PF3D7_1367100, U1 small nuclear ribonucleoprotein 70 kDa homolog, putative, Plasmodium falciparum

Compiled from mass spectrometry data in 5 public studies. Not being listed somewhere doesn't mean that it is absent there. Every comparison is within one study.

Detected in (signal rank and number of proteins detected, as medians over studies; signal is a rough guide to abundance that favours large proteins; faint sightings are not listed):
• gametocytes [#680 of 4300 (1 study)]
• cultured cells (Plasmodium falciparum with Homo sapiens) [#930 of 2600 (1 study)]
• cultured cells [#1200 of 3800 (2 studies, 820 to 1500)]
• asexual blood stage (Plasmodium falciparum with Homo sapiens) [#1500 of 5900 (1 study)]

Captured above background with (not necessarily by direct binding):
• streptavidin pull-downs from Plasmodium falciparum PfPhIL1-BirA-GFP blood-stage parasites vs streptavidin pull-downs from Plasmodium falciparum 3D7 blood-stage parasites; PhIL1-BirA-GFP with biotin vs wild-type 3D7 with biotin: 2.1-fold (n=2)